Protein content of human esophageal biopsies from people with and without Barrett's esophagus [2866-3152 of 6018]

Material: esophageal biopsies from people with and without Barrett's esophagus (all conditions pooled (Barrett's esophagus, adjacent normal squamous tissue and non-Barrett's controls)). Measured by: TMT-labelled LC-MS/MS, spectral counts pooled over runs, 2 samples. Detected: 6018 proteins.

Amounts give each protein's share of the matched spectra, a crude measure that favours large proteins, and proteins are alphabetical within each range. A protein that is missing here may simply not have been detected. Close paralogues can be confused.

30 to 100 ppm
• AARSD1
• ABCF2
• ABHD11
• ACY1
• ADAM9
• ALG5
• ANKMY2
• ANKRD22
• ANXA9
• ARAF
• ARHGAP17
• ARHGAP27
• ARID1A
• ARIH1
• ARPP19
• ASPSCR1
• ATG7
• ATM
• B4GALT1
• BAG5
• BCAM
• BCR
• BIN3
• BLNK
• BNIPL
• BOD1L1
• BSPRY
• BTF3L4
• C2
• C8A
• CANT1
• CAPN14
• CAPN9
• CASP6
• CCDC22
• CCDC88C
• CCDC9
• CDH13
• CDK11B
• CETN2
• CFI
• CFL2
• CHD8
• CLCC1
• CLEC16A
• CLEC3B
• CLYBL
• CNPY3
• COA7
• COG2
• COG4
• CPPED1
• CPSF6
• CSNK2B
• CSTF1
• CTTNBP2NL
• CUL5
• CUX1
• CXADR
• CYB5B
• CYP2C18
• DAD1
• DCPS
• DHCR24
• DHCR7
• DHTKD1
• DIS3
• DIS3L2
• DMAC2L
• DNAAF5
• DNAJC10
• DOCK6
• DTNB
• DTX3L
• DUOX2
• DUSP3
• DYNLL2
• DYSF
• EDC3
• EFNB1
• EIF2AK2
• EIF2B5
• EIPR1
• EPN2
• ERBB3
• EVL
• FAF2
• FAM83F
• FAM83G
• FAU
• FBLIM1
• FDX1
• FEN1
• FKBP11
• FOCAD
• GABARAPL2
• GALNT12
• GFM2
• GGA1
• GK3
• GLB1
• GNPDA1
• GOSR2
• GRPEL2
• GTPBP1
• HDGFL2
• HDHD5
• HEATR5B
• HGD
• HLA-DRB1
• HMGN3
• IBA57
• IGF2BP2
• IGKV3D-20
• IGLV3-9
• IGSF3
• INTS13
• INTS3
• IRGQ
• KANK1
• KDM3B
• KIF2A
• KIFBP
• KLK7
• KPNA1
• LAMTOR5
• LDHD
• LIG3
• LIMS1
• LMF2
• LNPEP
• LRSAM1
• LTBP2
• LZTFL1
• M6PR
• MAD1L1
• MAGED2
• MAGI1
• MBNL1
• MCAM
• MCM3AP
• MGAT1
• MICAL1
• MICOS13
• MIX23
• MLF2
• MPZL1
• MRPL13
• MRPL2
• MRPL39
• MSRA
• MTMR1
• MTMR10
• MTX2
• MXRA5
• MYO19
• MYO5C
• N4BP1
• NADSYN1
• NCAPH
• NCOA5
• NCOR1
• NEBL
• NEK9
• NELFB
• NELFCD
• NFXL1
• NMD3
• NOL6
• NPTN
• NUDCD3
• NUDT2
• NUP160
• NUP54
• NXF1
• OSTC
• OXA1L
• P4HA1
• PACS1
• PAM16
• PARP14
• PATJ
• PEF1
• PELP1
• PI4KA
• PNPLA6
• PPFIA1
• PPM1B
• PPP2CA
• PPP2R5D
• PPP2R5E
• PPP4R3A
• PPP6R3
• PRKAR2B
• PRKCA
• PRKD2
• PROS1
• PRPS1
• PSMF1
• PTCD3
• PTK2
• PTK7
• RAMAC
• RANBP9
• RAP1GAP
• RAPH1
• RELA
• RHOG
• RHOT1
• RHOT2
• RNASEL
• RNF20
• RNMT
• RPE
• RPL39P5
• RPTN
• RRAGC
• RRAS
• RRP1
• RUSF1
• SCGN
• SCO1
• SCRN2
• SEC61B
• SEH1L
• SERPINA6
• SHPK
• SLC12A6
• SLC7A1
• SLC7A5
• SLURP2
• SMAP1
• SMC2
• SMC4
• SNRPC
• SNRPGP15
• SNX27
• SNX4
• SPATA20
• SRSF5
• STAMBP
• STK38L
• STRBP
• STRIP1
• STRN4
• STX5
• STXBP1
• SYNJ2BP
• SYPL1
• TANC1
• TBC1D10A
• TBC1D2
• TBC1D22A
• TESC
• TFIP11
• THOP1
• TPPP
• TRAFD1
• TRAPPC10
• TRAPPC8
• TRNT1
• TSPAN14
• TSR1
• TXN2
• UBE2O
• UBE2Z
• UBE4B
• UBXN1
• USP17L21
• VARS2
• VPS16
• VPS26B
• VPS28
• VPS35L
• VPS51
• VPS52
• WARS2
• WASH2P
• WDR5
• WDR77
• WNT2B
• XPOT
• YES1
• YTHDC2
• ZCCHC8
• ZNF638
• ZRANB2